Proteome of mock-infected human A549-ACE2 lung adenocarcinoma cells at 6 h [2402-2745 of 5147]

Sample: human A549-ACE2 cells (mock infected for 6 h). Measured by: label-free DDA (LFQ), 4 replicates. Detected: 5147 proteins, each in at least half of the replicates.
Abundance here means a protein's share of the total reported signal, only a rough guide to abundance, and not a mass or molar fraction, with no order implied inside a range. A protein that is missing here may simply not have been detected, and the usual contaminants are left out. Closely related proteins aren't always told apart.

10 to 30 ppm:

AAAS
AAMDC
AAR2
AARSD1
ABCF3
ABI1
ABRAXAS2
ACAA1
ACOX1
ADPGK
ADPRS
AFG2A
AKAP8L
ALKBH5
ANKRD17
AP2S1
ARGLU1
ARL6IP1
ARL6IP4
ASH2L
ATAD3B
ATL2
ATP1B1
ATP6V0A1
ATP6V0C
ATP6V1F
ATPAF1
ATXN2
B2M
BACC1
BAIAP2
BAIAP2L1
BCAT1
BCAT2
BCKDHA
BPTF
BUD23
C11orf98
C19orf53
C8orf33
CA8
CAMK2D
CASP3
CAV1
CBFB
CCDC137
CCDC22
CCNA2
CCNK
CCNT1
CD63
CDC40
CDK5
CDK9
CERS2
CGGBP1
CHAF1A
CHMP2A
CHMP3
CHMP5
CISD1
CMBL
CMTR1
CNN2
CNOT2
COA6
COMMD3
COMMD9
COPS7A
COQ8A
CORO1B
COX15
CPD
CPVL
CRTAP
CSNK1E
CTPS2
CTSC
CTSL
CUL5
CWC27
CYB5R1
DBR1
DCAF1
DCUN1D5
DDX51
DECR1
DHRS7
DLG1
DNAJC11
DPP9
DRAP1
DTD1
DYNLT1
DZIP3
ECD
EIF1AD
EIF4G3
EMC7
EMC8
EPS15
EXOC4
EXOC5
EXOSC9
FAH
FAIM
FBLN1
FDX1
FHOD1
FLOT1
FLYWCH2
FN3KRP
FUCA2
FXN
GADD45GIP1
GBA1
GCDH
GCFC2
GFUS
GGA1
GID8
GINS1
GLB1
GLYR1
GNA13
GNAI3
GNL1
GOPC
GPN1
GSK3A
GTF3C2
GTF3C4
GTPBP10
H1-5
HACD2
HACL1
HAGH
HEXA
HOOK1
HPCAL1/HPCA
HPF1
HTT
IKBKG
INTS14
IRF2BP1
IRGQ
ISG20L2
IST1
ITPR1
IWS1
JPT1
KIF22
KRT19
LEO1
LIMA1
LPCAT1
LYRM7
LZIC
M6PR
MAD1L1
MAGED1
MAK16
MAP1LC3B/MAP1LC3B2
MAP2K6
MAP7D3
MAPK14
MAPK3
MARCKSL1
METTL1
METTL13
MGME1
MMAB
MMTAG2
MPDU1
MPG
MRPL16
MRPL17
MRPL2
MRPL30
MRPL55
MRPL9
MRPS12
MRPS5
MRPS6
MSI1
MT-ND4
MTA1
MTCL1
MTPAP
NCBP3
NCDN
NDUFA2
NDUFAF2
NDUFAF3
NDUFB9
NDUFS8
NDUFV3
NEK9
NELFB
NELFE
NFYC
NKAP
NOL10
NOP10
NPTN
NT5C
NT5C2
NUBP1
NUBP2
NUDCD3
NUDT15
NUDT16
NUDT9
NUP37
ORC4
OSBPL11
OSTC
OSTF1
OXA1L
PAIP2
PAK4
PC
PCYOX1
PCYT1A
PEX14
PHF3
PIGS
PIP4K2C
PITHD1
PLOD3
POLD2
POLR1G
POLR2I
POLR2J/POLR2J3/POLR2J2
POLRMT
PPIG
PPIL1
PPIL3
PPM1B
PPP1R2/PPP1R2B
PREPL
PRPF38A
PSME3IP1
PSMG3
PTBP3
PURA
PYCR3
QNG1
QTRT1
RAB5A
RABL6
RAD18
RAI14
RALA
RBBP5
RBFOX2/RBFOX1
RBM12B
RCL1
REPS1
RHOG
RHOT2
RLIG1
RNF181
ROCK1
RPL22L1
RPRD2
RRP8
RSF1
RSL24D1
RTF1
SAP30BP
SAR1B
SCAF8
SCAMP2
SCARB1
SDE2
SEC24B
SEPTIN8
SETD3
SETD7
SIGMAR1
SKIC2
SLC12A2
SLC2A1
SLC35A4
SMARCD2
SNAPIN
SOAT1
SPCS1
SPCS3
STEEP1
STK4
STX4
SUMF2
SUMO3
SURF4
SWAP70
SYPL1
TAB1
TBC1D13
TBC1D15
TBL1XR1
TCF25
TERF2IP
TFCP2
THOC5
THUMPD3
THYN1
TIMELESS
TMED7/TICAM2
TMEM165
TMEM205
TMEM256
TOLLIP
TOMM7
TPRKB
TRIM24
TRMT1
TSPAN3
TSPYL1
UBE2E1
UBE2G1
UBE2Z
UBE3C
UBFD1
UBL4A
UTP11
UTP25
VAMP3
VAMP7
VIRMA
VPS33A
VPS45
VPS52
WASHC2A
WDR33
WNK1
WTAP
YTHDC2
ZC3H4
ZC3H6
ZC3HAV1L
ZMAT2
ZNF346